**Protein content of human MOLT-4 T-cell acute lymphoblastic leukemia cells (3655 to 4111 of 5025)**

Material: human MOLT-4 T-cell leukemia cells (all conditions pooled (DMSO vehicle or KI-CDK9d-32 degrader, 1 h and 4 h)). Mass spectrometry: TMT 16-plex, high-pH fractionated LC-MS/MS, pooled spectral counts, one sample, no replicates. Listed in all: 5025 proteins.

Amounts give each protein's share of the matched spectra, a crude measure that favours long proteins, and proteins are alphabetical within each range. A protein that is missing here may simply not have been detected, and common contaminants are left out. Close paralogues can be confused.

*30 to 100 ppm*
gene,protein name
AACS,Acetoacetyl-CoA synthetase
AAK1,AP2-associated protein kinase 1
ABL1,Tyrosine-protein kinase ABL1
ACAA2,"3-ketoacyl-CoA thiolase, mitochondrial"
ACP2,Lysosomal acid phosphatase
ACTR8,Actin-related protein 8
ADPGK,ADP-dependent glucokinase
AFTPH,Aftiphilin
AKNA,Microtubule organization protein AKNA
ALG9,"Alpha-1,2-mannosyltransferase ALG9"
ALKBH8,tRNA (carboxymethyluridine(34)-5-O)-methyltransferase ALKBH8
ANAPC2,Anaphase-promoting complex subunit 2
ANKRD27,Ankyrin repeat domain-containing protein 27
AP1S1,AP-1 complex subunit sigma-1A
APOL3,Apolipoprotein L3
APOO,MICOS complex subunit MIC26
ARHGAP19,Rho GTPase-activating protein 19
ARMC10,Armadillo repeat-containing protein 10
ARNT,Aryl hydrocarbon receptor nuclear translocator
ASAH1,Acid ceramidase
ATAD3B,ATPase family AAA domain-containing protein 3B
ATG101,Autophagy-related protein 101
ATL3,Atlastin-3
ATP11C,Phospholipid-transporting ATPase IG
ATPAF1,ATP synthase mitochondrial F1 complex assembly factor 1
ATRIP,ATR-interacting protein
AURKA,Aurora kinase A
AURKB,Aurora kinase B
B3GAT3,Galactosylgalactosylxylosylprotein 3-beta-glucuronosyltransferase 3
BANP,Protein BANP
BAP1,Ubiquitin carboxyl-terminal hydrolase BAP1
BCR,Breakpoint cluster region protein
BIN1,Myc box-dependent-interacting protein 1
BLOC1S3,Biogenesis of lysosome-related organelles complex 1 subunit 3
BMI1,Polycomb complex protein BMI-1
BORCS7,BLOC-1-related complex subunit 7
BRD3,Bromodomain-containing protein 3
BRIX1,Ribosome biogenesis protein BRX1 homolog
BUB1,Mitotic checkpoint serine/threonine-protein kinase BUB1
C12orf57,Protein C10
C15orf40,UPF0235 protein C15orf40
C1orf174,UPF0688 protein C1orf174
C5orf22,UPF0489 protein C5orf22
CAMK1D,Calcium/calmodulin-dependent protein kinase type 1D
CAMK4,Calcium/calmodulin-dependent protein kinase type IV
CANT1,Soluble calcium-activated nucleotidase 1
CASP1,Caspase-1
CASP4,Caspase-4
CBFA2T2,Protein CBFA2T2
CCS,Copper chaperone for superoxide dismutase
CD320,CD320 antigen
CD44,CD44 antigen
CD6,T-cell differentiation antigen CD6
CD7,T-cell antigen CD7
CD81,CD81 antigen
CDC26,Anaphase-promoting complex subunit CDC26
CDC6,Cell division control protein 6 homolog
CDCA7,Cell division cycle-associated protein 7
CDCA8,Borealin
CDK9,Cyclin-dependent kinase 9
CDKN2C,Cyclin-dependent kinase 4 inhibitor C
CENPC,Centromere protein C
CENPE,Centromere-associated protein E
CENPP,Centromere protein P
CEP135,Centrosomal protein of 135 kDa
CHCHD5,Coiled-coil-helix-coiled-coil-helix domain-containing protein 5
CHID1,Chitinase domain-containing protein 1
CHP1,Calcineurin B homologous protein 1
CISD1,CDGSH iron-sulfur domain-containing protein 1
CISD2,CDGSH iron-sulfur domain-containing protein 2
CISD3,"CDGSH iron-sulfur domain-containing protein 3, mitochondrial"
CLIP1,CAP-Gly domain-containing linker protein 1
CLPTM1L,Lipid scramblase CLPTM1L
CMAS,N-acylneuraminate cytidylyltransferase
COA6,Cytochrome c oxidase assembly factor 6 homolog
COASY,Bifunctional coenzyme A synthase
COG3,Conserved oligomeric Golgi complex subunit 3
COG5,Conserved oligomeric Golgi complex subunit 5
COG6,Conserved oligomeric Golgi complex subunit 6
COG8,Conserved oligomeric Golgi complex subunit 8
CPT2,"Carnitine O-palmitoyltransferase 2, mitochondrial"
CRACD,Capping protein-inhibiting regulator of actin dynamics
CRACR2A,EF-hand calcium-binding domain-containing protein 4B
CRBN,Protein cereblon
CRELD2,Protein disulfide isomerase CRELD2
CTNNA1,Catenin alpha-1
CTNNB1,Catenin beta-1
CTSH,Pro-cathepsin H
CUL9,Cullin-9
CUTC,Copper homeostasis protein cutC homolog
CYB5B,Cytochrome b5 type B
CYC1,"Cytochrome c1, heme protein, mitochondrial"
DCUN1D1,DCN1-like protein 1
DDHD2,Triacylglycerol hydrolase DDHD2
DGCR8,Microprocessor complex subunit DGCR8
DGKE,Diacylglycerol kinase epsilon
DIAPH2,Protein diaphanous homolog 2
DLG1,Disks large homolog 1
DMAC2,Distal membrane-arm assembly complex protein 2
DNAJB12,DnaJ homolog subfamily B member 12
DOP1B,Protein DOP1B
DUS2,tRNA-dihydrouridine(20) synthase [NAD(P)+]-like
DUSP11,RNA/RNP complex-1-interacting phosphatase
DUSP12,Dual specificity protein phosphatase 12
DYRK1A,Dual specificity tyrosine-phosphorylation-regulated kinase 1A
ECT2,Protein ECT2
EIF1AD,Probable RNA-binding protein EIF1AD
EIF4EBP1,Eukaryotic translation initiation factor 4E-binding protein 1
ELF2,ETS-related transcription factor Elf-2
EMC7,Endoplasmic reticulum membrane protein complex subunit 7
EMSY,BRCA2-interacting transcriptional repressor EMSY
EPC1,Enhancer of polycomb homolog 1
EPHX1,Epoxide hydrolase 1
ERCC4,DNA repair endonuclease XPF
ERGIC3,Endoplasmic reticulum-Golgi intermediate compartment protein 3
ETS1,Protein C-ets-1
EXOSC3,Exosome complex component RRP40
FADD,FAS-associated death domain protein
FADS2,Acyl-CoA 6-desaturase
FAHD2A,"Oxaloacetate tautomerase FAHD2A, mitochondrial"
FAM110C,Protein FAM110C
FAM193A,Protein FAM193A
FAM32A,Protein FAM32A
FAM50A,Protein FAM50A
FAM98A,Protein FAM98A
FGFR1OP2,FGFR1 oncogene partner 2
FLAD1,FAD synthase
FLI1,Friend leukemia integration 1 transcription factor
FOXRED1,FAD-dependent oxidoreductase domain-containing protein 1
FPGS,"Folylpolyglutamate synthase, mitochondrial"
FYCO1,FYVE and coiled-coil domain-containing protein 1
GABARAP,Gamma-aminobutyric acid receptor-associated protein
GALE,UDP-glucose 4-epimerase
GALM,Galactose mutarotase
GATB,"Glutamyl-tRNA(Gln) amidotransferase subunit B, mitochondrial"
GEMIN2,Gem-associated protein 2
GFM2,"Ribosome-releasing factor 2, mitochondrial"
GFRA1,GDNF family receptor alpha-1
GLE1,mRNA export factor GLE1
GM2A,Ganglioside GM2 activator
GMEB1,Glucocorticoid modulatory element-binding protein 1
GNG5,Guanine nucleotide-binding protein G(I)/G(S)/G(O) subunit gamma-5
GNPAT,Dihydroxyacetone phosphate acyltransferase
GOLGA7,Golgin subfamily A member 7
GON4L,GON-4-like protein
GPAT4,Glycerol-3-phosphate acyltransferase 4
GPBP1,Vasculin
GPD1L,Glycerol-3-phosphate dehydrogenase 1-like protein
GPX1,Glutathione peroxidase 1
GRN,Progranulin
GSTCD,Glutathione S-transferase C-terminal domain-containing protein
GTF2A1,Transcription initiation factor IIA subunit 1
GUSB,Beta-glucuronidase
GYS1,"Glycogen [starch] synthase, muscle"
HCCS,Holocytochrome c-type synthase
HDAC7,Histone deacetylase 7
HDGFL3,Hepatoma-derived growth factor-related protein 3
HEATR5B,HEAT repeat-containing protein 5B
HEBP1,Heme-binding protein 1
HERC1,Probable E3 ubiquitin-protein ligase HERC1
HIBADH,"3-hydroxyisobutyrate dehydrogenase, mitochondrial"
HPDL,4-hydroxyphenylpyruvate dioxygenase-like protein
HSD17B7,3-keto-steroid reductase/17-beta-hydroxysteroid dehydrogenase 7
HYI,Putative hydroxypyruvate isomerase
IBA57,"Iron-sulfur cluster assembly factor IBA57, mitochondrial"
IDH3G,"Isocitrate dehydrogenase [NAD] subunit gamma, mitochondrial"
IFT81,Intraflagellar transport protein 81 homolog
ING5,Inhibitor of growth protein 5
INO80C,INO80 complex subunit C
INPP5B,"Type II inositol 1,4,5-trisphosphate 5-phosphatase"
INPPL1,"Phosphatidylinositol 3,4,5-trisphosphate 5-phosphatase 2"
INTS4,Integrator complex subunit 4
IQGAP2,Ras GTPase-activating-like protein IQGAP2
JARID2,Protein Jumonji
JMY,Junction-mediating and -regulatory protein
KDM4A,Lysine-specific demethylase 4A
KDM4B,Lysine-specific demethylase 4B
KDM5A,Lysine-specific demethylase 5A
KIN,DNA/RNA-binding protein KIN17
KLF13,Krueppel-like factor 13
L3MBTL2,Lethal(3)malignant brain tumor-like protein 2
LAMP2,Lysosome-associated membrane glycoprotein 2
LANCL2,LanC-like protein 2
LDLR,Low-density lipoprotein receptor
LIX1L,LIX1-like protein
LUZP1,Leucine zipper protein 1
LYRM4,LYR motif-containing protein 4
MACF1,"Microtubule-actin cross-linking factor 1, isoforms 1/2/3/4/5"
MACO1,Macoilin
MAFK,Transcription factor MafK
MAP3K4,Mitogen-activated protein kinase kinase kinase 4
MBD4,Methyl-CpG-binding domain protein 4
MCUR1,Mitochondrial calcium uniporter regulator 1
MED14,Mediator of RNA polymerase II transcription subunit 14
MED28,Mediator of RNA polymerase II transcription subunit 28
METTL1,tRNA (guanine-N(7)-)-methyltransferase
METTL2B,tRNA N(3)-cytidine methyltransferase METTL2B
MFGE8,Lactadherin
MFHAS1,Malignant fibrous histiocytoma-amplified sequence 1
MIA2,Melanoma inhibitory activity protein 2
MICAL3,[F-actin]-monooxygenase MICAL3
MICOS10,MICOS complex subunit MIC10
MIDEAS,Mitotic deacetylase-associated SANT domain protein
MITD1,MIT domain-containing protein 1
MOCS1,Molybdenum cofactor biosynthesis protein 1
MOCS2,Molybdopterin synthase catalytic subunit
MPG,DNA-3-methyladenine glycosylase
MPHOSPH6,M-phase phosphoprotein 6
MRPL20,Large ribosomal subunit protein bL20m
MRPL22,Large ribosomal subunit protein uL22m
MRPL30,Large ribosomal subunit protein uL30m
MRPL42,Large ribosomal subunit protein mL42
MRPL45,Large ribosomal subunit protein mL45
MRPS12,Small ribosomal subunit protein uS12m
MRPS34,Small ribosomal subunit protein mS34
MRPS35,Small ribosomal subunit protein mS35
MT-ATP8,ATP synthase F(0) complex subunit 8
MTHFS,5-formyltetrahydrofolate cyclo-ligase
MTIF2,"Translation initiation factor IF-2, mitochondrial"
MTM1,Myotubularin
MTMR1,Phosphatidylinositol-3-phosphate phosphatase MTMR1
MTMR3,"Phosphatidylinositol-3,5-bisphosphate 3-phosphatase MTMR3"
MVK,Mevalonate kinase
MYSM1,Deubiquitinase MYSM1
NAA30,N-alpha-acetyltransferase 30
NARF,Nuclear prelamin A recognition factor
NCKIPSD,NCK-interacting protein with SH3 domain
NCOA1,Nuclear receptor coactivator 1
NCOA2,Nuclear receptor coactivator 2
NCOA4,Nuclear receptor coactivator 4
NDUFA13,NADH dehydrogenase [ubiquinone] 1 alpha subcomplex subunit 13
NDUFA3,NADH dehydrogenase [ubiquinone] 1 alpha subcomplex subunit 3
NDUFAF8,NADH dehydrogenase [ubiquinone] 1 alpha subcomplex assembly factor 8
NDUFB1,NADH dehydrogenase [ubiquinone] 1 beta subcomplex subunit 1
NDUFB11,"NADH dehydrogenase [ubiquinone] 1 beta subcomplex subunit 11, mitochondrial"
NEDD4,E3 ubiquitin-protein ligase NEDD4
NEK1,Serine/threonine-protein kinase Nek1
NELFCD,Negative elongation factor C/D
NEXN,Nexilin
NFS1,Cysteine desulfurase
NFX1,Transcriptional repressor NF-X1
NFYB,Nuclear transcription factor Y subunit beta
NIP7,60S ribosome subunit biogenesis protein NIP7 homolog
NKAPD1,Uncharacterized protein NKAPD1
NOP16,Nucleolar protein 16
NOTCH2,Neurogenic locus notch homolog protein 2
NQO2,Ribosyldihydronicotinamide dehydrogenase [quinone]
NRF1,Nuclear respiratory factor 1
NRROS,Transforming growth factor beta activator LRRC33
NSUN6,tRNA (cytosine(72)-C(5))-methyltransferase NSUN6
NUDT2,Bis(5'-nucleosyl)-tetraphosphatase [asymmetrical]
NUMB,Protein numb homolog
NXT1,NTF2-related export protein 1
OIP5,Protein Mis18-beta
OVCA2,Esterase OVCA2
OXR1,Oxidation resistance protein 1
PAK1,Serine/threonine-protein kinase PAK 1
PARL,"Presenilin-associated rhomboid-like protein, mitochondrial"
PARP4,Protein mono-ADP-ribosyltransferase PARP4
PARP9,Protein mono-ADP-ribosyltransferase PARP9
PARVG,Gamma-parvin
PAXBP1,PAX3- and PAX7-binding protein 1
PAXIP1,PAX-interacting protein 1
PCBD2,Pterin-4-alpha-carbinolamine dehydratase 2
PDLIM1,PDZ and LIM domain protein 1
PDLIM2,PDZ and LIM domain protein 2
PEA15,Astrocytic phosphoprotein PEA-15
PEX11B,Peroxisomal membrane protein 11B
PFKFB2,"6-phosphofructo-2-kinase/fructose-2,6-bisphosphatase 2"
PGGT1B,Geranylgeranyl transferase type-1 subunit beta
PGK2,Phosphoglycerate kinase 2
PHF20L1,PHD finger protein 20-like protein 1
PIAS1,E3 SUMO-protein ligase PIAS1
PIGO,"GPI ethanolamine phosphate transferase 3, catalytic subunit"
PIGT,GPI-anchor transamidase component PIGT
PIP4K2C,Phosphatidylinositol 5-phosphate 4-kinase type-2 gamma
PIP4P1,"Type 1 phosphatidylinositol 4,5-bisphosphate 4-phosphatase"
PJA2,E3 ubiquitin-protein ligase Praja-2
PLEKHA1,Pleckstrin homology domain-containing family A member 1
PLEKHF2,Pleckstrin homology domain-containing family F member 2
PLK1,Serine/threonine-protein kinase PLK1
PMF1,Polyamine-modulated factor 1
PNPLA6,Patatin-like phospholipase domain-containing protein 6
POGK,Pogo transposable element with KRAB domain
POLR2F,"DNA-directed RNA polymerases I, II, and III subunit RPABC2"
POLR3K,DNA-directed RNA polymerase III subunit RPC10
POP4,Ribonuclease P protein subunit p29
PPP1CC,Serine/threonine-protein phosphatase PP1-gamma catalytic subunit
PPP2R5E,Serine/threonine-protein phosphatase 2A 56 kDa regulatory subunit epsilon isoform
PPP4R1,Serine/threonine-protein phosphatase 4 regulatory subunit 1
PPP4R3B,Serine/threonine-protein phosphatase 4 regulatory subunit 3B
PREPL,Prolyl endopeptidase-like
PRKAG1,5'-AMP-activated protein kinase subunit gamma-1
PRKAR1B,cAMP-dependent protein kinase type I-beta regulatory subunit
PRPF38A,Pre-mRNA-splicing factor 38A
PSMC3IP,Homologous-pairing protein 2 homolog
PTPRCAP,Protein tyrosine phosphatase receptor type C-associated protein
PXN,Paxillin
QRSL1,"Glutamyl-tRNA(Gln) amidotransferase subunit A, mitochondrial"
RAB5B,Ras-related protein Rab-5B
RABEPK,Rab9 effector protein with kelch motifs
RABGEF1,Rab5 GDP/GTP exchange factor
RABGGTB,Geranylgeranyl transferase type-2 subunit beta
RABL2B,Rab-like protein 2B
RAD1,Cell cycle checkpoint protein RAD1
RALGAPB,Ral GTPase-activating protein subunit beta
RANBP10,Ran-binding protein 10
RANBP6,Ran-binding protein 6
RAPGEF6,Rap guanine nucleotide exchange factor 6
RASA2,Ras GTPase-activating protein 2
RASSF5,Ras association domain-containing protein 5
RBFA,"Putative ribosome-binding factor A, mitochondrial"
RBM19,Probable RNA-binding protein 19
RBM23,Probable RNA-binding protein 23
RBMX2,"RNA-binding motif protein, X-linked 2"
RC3H1,Roquin-1
RCOR3,REST corepressor 3
REEP5,Receptor expression-enhancing protein 5
RHOH,Rho-related GTP-binding protein RhoH
RINT1,RAD50-interacting protein 1
RIOX2,Ribosomal oxygenase 2
RLIG1,RNA ligase 1
RMI2,RecQ-mediated genome instability protein 2
RNF113A,E3 ubiquitin-protein ligase RNF113A
RNF14,E3 ubiquitin-protein ligase RNF14
RNF25,E3 ubiquitin-protein ligase RNF25
RNF31,E3 ubiquitin-protein ligase RNF31
RP9,Retinitis pigmentosa 9 protein
RPAP1,RNA polymerase II-associated protein 1
RPL7L1,Ribosomal protein uL30-like
RPP25L,Ribonuclease P protein subunit p25-like protein
RPP38,Ribonuclease P protein subunit p38
RPRD1A,Regulation of nuclear pre-mRNA domain-containing protein 1A
RPTOR,Regulatory-associated protein of mTOR
RRAGA,Ras-related GTP-binding protein A
RRP8,Ribosomal RNA-processing protein 8
SBF1,Myotubularin-related protein 5
SCAI,Protein SCAI
SCAND1,SCAN domain-containing protein 1
SCO2,"Protein SCO2 homolog, mitochondrial"
SDF2,Stromal cell-derived factor 2
SEPSECS,O-phosphoseryl-tRNA(Sec) selenium transferase
SERPINH1,Serpin H1
SETMAR,Histone-lysine N-methyltransferase SETMAR
SF3B4,Splicing factor 3B subunit 4
SGF29,SAGA-associated factor 29
SGPL1,Sphingosine-1-phosphate lyase 1
SHARPIN,Sharpin
SIKE1,Suppressor of IKBKE 1
SIX6,Homeobox protein SIX6
SKA1,SKA complex subunit 1
SKA2,Spindle and kinetochore-associated protein 2
SKP2,S-phase kinase-associated protein 2
SLC1A4,Neutral amino acid transporter A
SLC25A20,Mitochondrial carnitine/acylcarnitine carrier protein
SLC25A40,Mitochondrial glutathione transporter SLC25A40
SLC29A1,Equilibrative nucleoside transporter 1
SLC4A7,Sodium bicarbonate cotransporter 3
SNUPN,Snurportin-1
SNX17,Sorting nexin-17
SQSTM1,Sequestosome-1
SRBD1,S1 RNA-binding domain-containing protein 1
SRCAP,Helicase SRCAP
SRD5A3,Polyprenal reductase
SRR,Serine racemase
STAMBPL1,AMSH-like protease
STAT5B,Signal transducer and activator of transcription 5B
STIM1,Stromal interaction molecule 1
STX4,Syntaxin-4
STX5,Syntaxin-5
STX8,Syntaxin-8
STXBP2,Syntaxin-binding protein 2
SUDS3,Sin3 histone deacetylase corepressor complex component SDS3
SYNRG,Synergin gamma
TADA3,Transcriptional adapter 3
TAF12,Transcription initiation factor TFIID subunit 12
TARBP1,tRNA (guanosine(18)-2'-O)-methyltransferase TARBP1
TAX1BP1,Tax1-binding protein 1
TBC1D17,TBC1 domain family member 17
TBC1D2B,TBC1 domain family member 2B
TDRKH,Tudor and KH domain-containing protein
TIMM10,Mitochondrial import inner membrane translocase subunit Tim10
TIMM17A,Mitochondrial import inner membrane translocase subunit Tim17-A
TIMM17B,Mitochondrial import inner membrane translocase subunit Tim17-B
TIMM29,Mitochondrial import inner membrane translocase subunit Tim29
TJAP1,Tight junction-associated protein 1
TJP2,Tight junction protein 2
TMEM201,Transmembrane protein 201
TMEM97,Sigma intracellular receptor 2
TMSB15A,Thymosin beta-15A
TMX3,Protein disulfide-isomerase TMX3
TOM1,Target of Myb1 membrane trafficking protein
TP53BP2,Apoptosis-stimulating of p53 protein 2
TRAPPC11,Trafficking protein particle complex subunit 11
TRAPPC12,Trafficking protein particle complex subunit 12
TRAPPC2L,Trafficking protein particle complex subunit 2-like protein
TRAPPC4,Trafficking protein particle complex subunit 4
TRAPPC6B,Trafficking protein particle complex subunit 6B
TRIM21,E3 ubiquitin-protein ligase TRIM21
TRIM27,Zinc finger protein RFP
TRIM38,E3 ubiquitin-protein ligase TRIM38
TRIP4,Activating signal cointegrator 1
TRMT10A,tRNA methyltransferase 10 homolog A
TSC22D1,TSC22 domain family protein 1
TSPYL1,Testis-specific Y-encoded-like protein 1
TSR3,18S rRNA aminocarboxypropyltransferase
TTC9C,Tetratricopeptide repeat protein 9C
TUT4,Terminal uridylyltransferase 4
UBAC2,Ubiquitin-associated domain-containing protein 2
UBE2Z,Ubiquitin-conjugating enzyme E2 Z
UBE3C,Ubiquitin-protein ligase E3C
UBE4B,Ubiquitin conjugation factor E4 B
UBN1,Ubinuclein-1
UBN2,Ubinuclein-2
UNC119B,Protein unc-119 homolog B
UPRT,Uracil phosphoribosyltransferase homolog
USP34,Ubiquitin carboxyl-terminal hydrolase 34
USP36,Ubiquitin carboxyl-terminal hydrolase 36
USP4,Ubiquitin carboxyl-terminal hydrolase 4
VARS2,"Valine--tRNA ligase, mitochondrial"
VKORC1L1,Vitamin K epoxide reductase complex subunit 1-like protein 1
VPS13A,Intermembrane lipid transfer protein VPS13A
VPS28,Vacuolar protein sorting-associated protein 28 homolog
VTI1A,Vesicle transport through interaction with t-SNAREs homolog 1A
VTI1B,Vesicle transport through interaction with t-SNAREs homolog 1B
WDR4,tRNA (guanine-N(7)-)-methyltransferase non-catalytic subunit WDR4
WDR44,WD repeat-containing protein 44
WDR55,WD repeat-containing protein 55
WDR6,tRNA (34-2'-O)-methyltransferase regulator WDR6
WDR62,WD repeat-containing protein 62
WDR73,Integrator complex assembly factor WDR73
WDR75,WD repeat-containing protein 75
WDR83,WD repeat domain-containing protein 83
XIAP,E3 ubiquitin-protein ligase XIAP
XPC,DNA repair protein complementing XP-C cells
XRCC3,DNA repair protein XRCC3
YOD1,Ubiquitin thioesterase OTU1
ZBTB1,Zinc finger and BTB domain-containing protein 1
ZBTB21,Zinc finger and BTB domain-containing protein 21
ZBTB7A,Zinc finger and BTB domain-containing protein 7A
ZC3H8,Zinc finger CCCH domain-containing protein 8
ZCCHC7,Zinc finger CCHC domain-containing protein 7
ZCCHC9,Zinc finger CCHC domain-containing protein 9
ZDHHC5,Palmitoyltransferase ZDHHC5
ZFAND1,AN1-type zinc finger protein 1
ZFAND2B,AN1-type zinc finger protein 2B
ZFX,Zinc finger X-chromosomal protein
ZFYVE1,Zinc finger FYVE domain-containing protein 1
ZKSCAN1,Zinc finger protein with KRAB and SCAN domains 1
ZKSCAN8,Zinc finger protein with KRAB and SCAN domains 8
ZNF316,Zinc finger protein 316
ZNF512,Zinc finger protein 512
ZNF668,Zinc finger protein 668
ZNF740,Zinc finger protein 740
ZNF8,Zinc finger protein 8
ZNRF2,E3 ubiquitin-protein ligase ZNRF2
ZZZ3,ZZ-type zinc finger-containing protein 3